cndp2 Cytosolic non-specific dipeptidase, Danio rerio

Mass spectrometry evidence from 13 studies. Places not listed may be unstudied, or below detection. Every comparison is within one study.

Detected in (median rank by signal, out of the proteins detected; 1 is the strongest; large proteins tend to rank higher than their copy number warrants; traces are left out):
• gut: #54 of 480 (1 study)
• gastrointestinal tract: #110 of 1700 (1 study)
• PAC2 cells: #300 of 6400 (1 study)
• eye: #500 of 2700 (1 study)
• liver: #550 of 3000 (2 studies, 410 to 680)
• larval trunk: #790 of 5700 (1 study)
• atrium: #820 of 5300 (1 study)
• sperm: #810 of 4700 (1 study)
• embryo: #730 of 2700 (2 studies, 610 to 850)
• ventricle: #1000 of 5000 (1 study)
• testis: #500 of 1100 (1 study)
• endothelial cells: #1000 of 2000 (1 study)

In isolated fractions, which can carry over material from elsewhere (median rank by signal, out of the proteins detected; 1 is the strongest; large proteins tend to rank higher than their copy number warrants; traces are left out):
• lens, cortex: #460 of 1600 (1 study)